# Pgrmc1 – Membrane-associated progesterone receptor component 1 in Rattus norvegicus

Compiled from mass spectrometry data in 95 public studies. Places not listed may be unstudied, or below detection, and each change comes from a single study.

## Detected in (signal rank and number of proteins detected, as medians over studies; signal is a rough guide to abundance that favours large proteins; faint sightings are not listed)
- INS-1 cells	rank 160 of 5000 (1 study)
- primary hepatocytes	rank 140 of 2200 (1 study)
- glomerulus	rank 250 of 6200 (1 study)
- liver	rank 180 of 3000 (14 studies, middle half 120 to 220)
- kidney tubules	rank 270 of 5900 (1 study)
- PC12 cells	rank 230 of 3600 (1 study)
- lung	rank 300 of 5100 (3 studies, 220 to 400)
- INS-1 832/13 cells	rank 250 of 3200 (1 study)
- kidney	rank 250 of 2900 (5 studies, 190 to 370)
- nucleus accumbens	rank 390 of 5900 (2 studies, 250 to 530)
- cortical neurons	rank 370 of 4700 (1 study)
- retina	rank 150 of 690 (1 study)
- medial prefrontal cortex	rank 410 of 4500 (1 study)
- bone marrow mesenchymal stromal cells	rank 590 of 7300 (1 study)
- NR8383 cells	rank 480 of 3700 (2 studies, 360 to 600)
- cerebral cortex	rank 540 of 3900 (1 study)
- medial amygdala	rank 590 of 4500 (1 study)
- NR8383 macrophages	rank 320 of 1300 (1 study)
- trigeminal ganglion	rank 660 of 4800 (1 study)
- atrial cardiomyocytes	rank 630 of 4400 (1 study)
- brain	rank 530 of 3000 (8 studies, middle half 410 to 690)
- testis	rank 530 of 3000 (4 studies, 270 to 800)
- hippocampus	rank 650 of 4400 (9 studies, middle half 560 to 860)
- spinal cord	rank 750 of 5500 (4 studies, 600 to 3800)
- R28 cells	rank 660 of 4200 (1 study)
- INS-1E cells	rank 810 of 6300 (2 studies, 720 to 900)
- spleen	rank 580 of 2600 (1 study)
- C6 cells	rank 440 of 1300 (1 study)
- neocortex	rank 700 of 3300 (1 study)
- cardiac fibroblasts	rank 660 of 2800 (1 study)
- ependymal cells	rank 430 of 1100 (1 study)
- astrocytes	rank 810 of 3700 (1 study)
- heart primordium	rank 1200 of 7200 (1 study)
- prostate	rank 860 of 3900 (1 study)
- cerebellum molecular layer	rank 1000 of 5100 (1 study)
- cochlea	rank 660 of 2000 (1 study)
- cultured neuronal cells	rank 1200 of 6300 (1 study)
- cardiomyocytes	rank 950 of 4000 (3 studies, 830 to 1300)
- cerebellar white matter	rank 1200 of 4900 (1 study)
- thymus	rank 1100 of 3800 (1 study)
- primitive heart tube	rank 1600 of 7100 (1 study)
- submandibular gland	rank 1400 of 4700 (1 study)
- frontal cortex	rank 1600 of 5800 (2 studies, 1100 to 2100)
- oligodendrocyte precursor cells	rank 1300 of 3400 (1 study)
- cardiomyocyte-neuron co-culture	rank 1100 of 2500 (1 study)
- skeletal muscle	rank 1200 of 2600 (2 studies, 710 to 1600)
- heart	rank 1700 of 4400 (6 studies, 420 to 4000)
- ovary	rank 1300 of 2400 (1 study)
- visual cortex	rank 1200 of 1900 (1 study)
- heart left ventricle	rank 1800 of 3900 (1 study)
- heart ventricle	rank 1400 of 2100 (1 study)
- RCS cells	rank 1800 of 3400 (1 study)
- Sertoli cells	rank 2000 of 4400 (1 study)
- lateral septum	rank 2500 of 3800 (1 study)
- spermatocytes	rank 2800 of 4300 (1 study)
- neurointermediate lobe of pituitary	rank 3700 of 7400 (2 studies, 3400 to 4000)
- right atrium	rank 3400 of 5700 (1 study)
- left ventricle	rank 3300 of 5400 (1 study)
- left atrium	rank 3400 of 5600 (1 study)
- right ventricle	rank 3500 of 5300 (1 study)

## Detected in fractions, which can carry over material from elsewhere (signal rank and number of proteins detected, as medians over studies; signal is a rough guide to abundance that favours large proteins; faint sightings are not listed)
- liver, microsomes	rank 55 of 5400 (1 study)
- INS-1E cells, membranes	rank 300 of 9300 (1 study)
- brain, synaptic vesicles	rank 180 of 2300 (2 studies, 130 to 230)
- cardiomyocytes, membranes and myofilaments	rank 220 of 1500 (1 study)
- INS-1E cells, nucleus	rank 740 of 9300 (1 study)
- prefrontal cortex, synaptosomes	rank 390 of 1800 (1 study)
- cultured neurons, membranes	rank 450 of 2300 (1 study)
- striatum, membranes	rank 470 of 2400 (1 study)
- L6 myoblasts, membranes	rank 1200 of 6200 (1 study)
- hippocampus, synaptoneurosomes	rank 950 of 3800 (1 study)
- frontal cortex, synaptosomes	rank 1700 of 6700 (1 study)

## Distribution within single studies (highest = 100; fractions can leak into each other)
- liver 100, kidney 16, lung 10, brain 9, down to skeletal muscle 3
- kidney 100, lung 56, testis 26, skeletal muscle 9
- liver 100, kidney 28, brain 14, testis 12
- fractions of INS-1E cells: membranes 100, nucleus 64, whole 49, cytoplasm 1

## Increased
- angiotumoroid (tumor cells plus microvascular fragments) vs tumor cell spheroid [angiotumoroids of primary rat breast tumor cells co-cultured with adipose-derived microvascular fragments in low-attachment culture vs spheroids of primary rat breast tumor cells grown in low-attachment culture]: 1.6× (n=4)
- angiotumoroid (tumor cells plus microvascular fragments) vs microvascular fragment spheroid [angiotumoroids of primary rat breast tumor cells co-cultured with adipose-derived microvascular fragments in low-attachment culture vs spheroids of rat adipose-derived microvascular fragments grown in low-attachment culture]: 1.9× (n=4)
- Tbx18 transduction vs GFP transduction [neonatal rat ventricular myocytes in culture]: 1.8× (n=5)
- 2 µM tebufenpyrad (24 h) vs DMSO solvent control [culture medium (secretome) of primary rat hepatocytes]: 1.7× (n=3)

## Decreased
- 3 days of differentiation vs undifferentiated myoblasts [membrane-enriched fraction of rat L6 myoblast cell line differentiated into myotubes]: 1.9× (n=3)
- 7-day myotubes vs undifferentiated myoblasts [membrane-enriched fraction of rat L6 myoblast cell line differentiated into myotubes]: 3.7× (n=3)
- pork protein diet vs casein diet [liver of male Sprague-Dawley rats]: 2.1× (n=10)
- VAMP7 knockout vs wild type [secreted proteins in the culture medium of rat PC12 cells]: 2.6× (n=3)

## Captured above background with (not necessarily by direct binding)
- UV crosslinking vs no UV, after pacSph labelling [streptavidin pull-downs of pacSph-labelled sphingolipid-protein complexes from Sgpl1-knockout rat Ins1E cells]: 4.8× (n=4, technical repeats)

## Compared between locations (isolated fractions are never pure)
- synaptic vesicle fraction vs synaptosome fraction [Rattus norvegicus brain]: 2.1× higher (n=3)
- brain vs liver [Rattus norvegicus]: 7.2× lower (n=3)
- cardiac fibroblasts vs cardiomyocytes [Rattus norvegicus]: 1.7× higher (n=3)
- cytoplasm vs total lysate [Rattus norvegicus INS-1E cells]: 49× lower (n=3)
- membrane fraction vs total lysate [Rattus norvegicus INS-1E cells]: 1.7× higher (n=3)
- kidney vs liver [Rattus norvegicus]: 3.6× lower (n=3)
- liver vs brain [Rattus norvegicus]: 10× higher (n=8, technical repeats)
- lung vs kidney [Rattus norvegicus]: 1.9× lower (n=4)
- leg muscle vs kidney [Rattus norvegicus]: 9.3× lower (n=4)
- testis vs liver, both fresh frozen [Rattus norvegicus]: 6.1× lower (n=4)
- testis vs kidney [Rattus norvegicus]: 3.7× lower (n=4)
- testis vs liver [Rattus norvegicus]: 6.5× lower (n=3)